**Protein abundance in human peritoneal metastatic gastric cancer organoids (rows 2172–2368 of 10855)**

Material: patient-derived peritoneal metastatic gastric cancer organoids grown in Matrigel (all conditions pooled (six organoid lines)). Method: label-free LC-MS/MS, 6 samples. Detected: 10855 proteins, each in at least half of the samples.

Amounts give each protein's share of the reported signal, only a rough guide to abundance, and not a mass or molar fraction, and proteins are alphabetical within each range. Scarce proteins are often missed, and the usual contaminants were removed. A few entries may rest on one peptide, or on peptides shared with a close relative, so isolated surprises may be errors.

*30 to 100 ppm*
Gene,Name
AAAS,Aladin
ABCB8,Mitochondrial potassium channel ATP-binding subunit
ACBD3,Golgi resident protein GCP60
ACOT2,"Acyl-coenzyme A thioesterase 2, mitochondrial"
ACTBL2,Beta-actin-like protein 2
ALG2,"Alpha-1,3/1,6-mannosyltransferase ALG2"
AP3M1,AP-3 complex subunit mu-1
ARHGEF1,Rho guanine nucleotide exchange factor 1
ARHGEF16,Rho guanine nucleotide exchange factor 16
ARL8A,ADP-ribosylation factor-like protein 8A
ARPC1A,Actin-related protein 2/3 complex subunit 1A
ASCC1,Activating signal cointegrator 1 complex subunit 1
ASCC2,Activating signal cointegrator 1 complex subunit 2
ASGR1,Asialoglycoprotein receptor 1
ATP2B1,Plasma membrane calcium-transporting ATPase 1
ATP6AP1,V-type proton ATPase subunit S1
BAG2,BAG family molecular chaperone regulator 2
BCL2L1,Bcl-2-like protein 1
BMP8B,Bone morphogenetic protein 8B
BRF1,Transcription factor IIIB 90 kDa subunit
C11orf98,Uncharacterized protein C11orf98
C7orf50,
CABP7,Calcium-binding protein 7
CAMK2G,Calcium/calmodulin-dependent protein kinase type II subunit gamma
CARMIL1,F-actin-uncapping protein LRRC16A
CARS2,"Probable cysteine--tRNA ligase, mitochondrial"
CBX4,E3 SUMO-protein ligase CBX4
CCDC6,Coiled-coil domain-containing protein 6
CFAP20,Cilia- and flagella-associated protein 20
CKAP5,Cytoskeleton-associated protein 5
CLIP2,CAP-Gly domain-containing linker protein 2
CLNS1A,Methylosome subunit pICln
CLPX,"ATP-dependent clpX-like chaperone, mitochondrial"
COPS3,COP9 signalosome complex subunit 3
CPD,Carboxypeptidase D
CPSF1,Cleavage and polyadenylation specificity factor subunit 1
CRAT,Carnitine O-acetyltransferase
CSRP1,Cysteine and glycine-rich protein 1
CUL4B,Cullin-4B
CXCL5,C-X-C motif chemokine 5
CYP4F2,Cytochrome P450 4F2
CYRIB,CYFIP-related Rac1 interactor B
DCTPP1,dCTP pyrophosphatase 1
DDX42,ATP-dependent RNA helicase DDX42
DDX50,ATP-dependent RNA helicase DDX50
DDX54,ATP-dependent RNA helicase DDX54
DFFA,DNA fragmentation factor subunit alpha
DHRS4,Dehydrogenase/reductase SDR family member 4
DLG1,Disks large homolog 1
DLG3,Disks large homolog 3
DNAJC19,Mitochondrial import inner membrane translocase subunit TIM14
DNAJC7,DnaJ homolog subfamily C member 7
DNMT1,DNA (cytosine-5)-methyltransferase 1
DNPEP,Aspartyl aminopeptidase
DPYSL5,Dihydropyrimidinase-related protein 5
DSC2,Desmocollin-2
DUT,"Deoxyuridine 5'-triphosphate nucleotidohydrolase, mitochondrial"
ECI2,Enoyl-CoA delta isomerase 2
EDC4,Enhancer of mRNA-decapping protein 4
EIF3J,Eukaryotic translation initiation factor 3 subunit J
EIF3M,Eukaryotic translation initiation factor 3 subunit M
EMC8,ER membrane protein complex subunit 8
FAM50A,Protein FAM50A
FBP2,"Fructose-1,6-bisphosphatase isozyme 2"
FILIP1L,Filamin A-interacting protein 1-like
FKBP15,FK506-binding protein 15
FLOT2,Flotillin-2
FN3K,Fructosamine-3-kinase
FOXRED1,FAD-dependent oxidoreductase domain-containing protein 1
FRRS1,Ferric-chelate reductase 1
GAA,Lysosomal alpha-glucosidase
GALK1,Galactokinase
GALK2,N-acetylgalactosamine kinase
GALM,Galactose mutarotase
GALNT1,Polypeptide N-acetylgalactosaminyltransferase 1
GAPVD1,GTPase-activating protein and VPS9 domain-containing protein 1
GCNT3,"Beta-1,3-galactosyl-O-glycosyl-glycoprotein beta-1,6-N-acetylglucosaminyltransferase 3"
GCSH,"Glycine cleavage system H protein, mitochondrial"
GDPD3,Lysophospholipase D GDPD3
GMPPA,Mannose-1-phosphate guanylyltransferase regulatory subunit alpha
GMPPB,Mannose-1-phosphate guanylyltransferase catalytic subunit beta
GRIPAP1,GRIP1-associated protein 1
GUK1,Guanylate kinase
HAT1,Histone acetyltransferase type B catalytic subunit
HEATR1,HEAT repeat-containing protein 1
HECTD1,E3 ubiquitin-protein ligase HECTD1
HGS,Hepatocyte growth factor-regulated tyrosine kinase substrate
HIP1R,Huntingtin-interacting protein 1-related protein
IK,Protein Red
KLK6,Kallikrein-6
KYAT3,Kynurenine--oxoglutarate transaminase 3
LAMA5,Laminin subunit alpha-5
LAMB2,Laminin subunit beta-2
LAS1L,Ribosomal biogenesis protein LAS1L
LPP,Lipoma-preferred partner
LRRFIP1,Leucine-rich repeat flightless-interacting protein 1
LUC7L3,Luc7-like protein 3
LUM,Lumican
MAD2L1,Mitotic spindle assembly checkpoint protein MAD2A
MAIP1,"m-AAA protease-interacting protein 1, mitochondrial"
MAK16,Protein MAK16 homolog
ME1,NADP-dependent malic enzyme
MED13L,Mediator of RNA polymerase II transcription subunit 13-like
MICU2,"Calcium uptake protein 2, mitochondrial"
MIPEP,Mitochondrial intermediate peptidase
MMGT1,ER membrane protein complex subunit 5
MRE11,Double-strand break repair protein MRE11
MRPL18,Large ribosomal subunit protein uL18m
MRPL21,Large ribosomal subunit protein bL21m
MRPL22,Large ribosomal subunit protein uL22m
MRPS30,Large ribosomal subunit protein mL65
MSH2,DNA mismatch repair protein Msh2
MT2A,Metallothionein-2
MTX1,Metaxin-1
NARS2,Asparaginyl-tRNA synthetase
NDUFB6,NADH dehydrogenase [ubiquinone] 1 beta subcomplex subunit 6
NIT1,Deaminated glutathione amidase
NOC4L,Nucleolar complex protein 4 homolog
NOL6,Nucleolar protein 6
NOP10,H/ACA ribonucleoprotein complex subunit 3
NOP16,Nucleolar protein 16
NSUN5,28S rRNA (cytosine-C(5))-methyltransferase
NT5DC1,5'-nucleotidase domain-containing protein 1
NUMB,Protein numb homolog
NUP210,Nuclear pore membrane glycoprotein 210
NUP88,Nuclear pore complex protein Nup88
NXF1,Nuclear RNA export factor 1
OAS1,2'-5'-oligoadenylate synthase 1
OPLAH,5-oxoprolinase
OSBP,Oxysterol-binding protein 1
OSBPL8,Oxysterol-binding protein-related protein 8
PEX14,Peroxisomal membrane protein PEX14
PFDN1,Prefoldin subunit 1
PLBD1,Phospholipase B-like 1
POLR2L,"DNA-directed RNA polymerases I, II, and III subunit RPABC5"
POP1,Ribonucleases P/MRP protein subunit POP1
POSTN,Periostin
POTEI,POTE ankyrin domain family member I
PPP4R1,Serine/threonine-protein phosphatase 4 regulatory subunit 1
PRKRA,Interferon-inducible double-stranded RNA-dependent protein kinase activator A
PRSS8,Prostasin
PSMB9,Proteasome subunit beta type-9
PTER,N-acetyltaurine hydrolase
QDPR,Dihydropteridine reductase
RAVER1,Ribonucleoprotein PTB-binding 1
RCL1,RNA 3'-terminal phosphate cyclase-like protein
RDH14,Retinol dehydrogenase 14
RFC1,Replication factor C subunit 1
RMDN1,Regulator of microtubule dynamics protein 1
RPS6KA3,Ribosomal protein S6 kinase alpha-3
RRM2,Ribonucleoside-diphosphate reductase subunit M2
SEC11C,Signal peptidase complex catalytic subunit SEC11C
SEPHS1,"Selenide, water dikinase 1"
SKIC8,Superkiller complex protein 8
SLC30A1,Proton-coupled zinc antiporter SLC30A1
SLC30A7,Zinc transporter 7
SLC35A2,UDP-galactose translocator
SLC44A2,Choline transporter-like protein 2
SMARCB1,SWI/SNF-related matrix-associated actin-dependent regulator of chromatin subfamily B member 1
SPINT1,Kunitz-type protease inhibitor 1
SRCAP,Helicase SRCAP
SRRM1,Serine/arginine repetitive matrix protein 1
SRSF5,Serine/arginine-rich splicing factor 5
ST14,Suppressor of tumorigenicity 14 protein
STK39,STE20/SPS1-related proline-alanine-rich protein kinase
STXBP2,Syntaxin-binding protein 2
SYNE2,Nesprin-2
TBC1D4,TBC1 domain family member 4
TGM2,Protein-glutamine gamma-glutamyltransferase 2
THUMPD1,THUMP domain-containing protein 1
TIGAR,"Fructose-2,6-bisphosphatase TIGAR"
TMEM11,"Transmembrane protein 11, mitochondrial"
TMEM126A,Transmembrane protein 126A
TMEM201,Transmembrane protein 201
TOMM20,Mitochondrial import receptor subunit TOM20 homolog
TOMM7,Mitochondrial import receptor subunit TOM7 homolog
TRA2A,Transformer-2 protein homolog alpha
TUBG1,Tubulin gamma-1 chain
TUT4,Terminal uridylyltransferase 4
UBE2Z,Ubiquitin-conjugating enzyme E2 Z
UBFD1,Ubiquitin domain-containing protein UBFD1
UNC45A,Protein unc-45 homolog A
UQCC1,Ubiquinol-cytochrome c reductase complex assembly factor 1
USP10,Ubiquitin carboxyl-terminal hydrolase 10
USP9X,Ubiquitin carboxyl-terminal hydrolase 9X
VKORC1L1,Vitamin K epoxide reductase complex subunit 1-like protein 1
VMP1,Vacuole membrane protein 1
VRK1,Serine/threonine-protein kinase VRK1
WDR3,WD repeat-containing protein 3
WDR43,WD repeat-containing protein 43
WIZ,Protein Wiz
WLS,Protein wntless homolog
XPO7,Exportin-7
YBX3,Y-box-binding protein 3
YME1L1,ATP-dependent zinc metalloprotease YME1L1
ZFYVE19,Abscission/NoCut checkpoint regulator
ZYX,Zyxin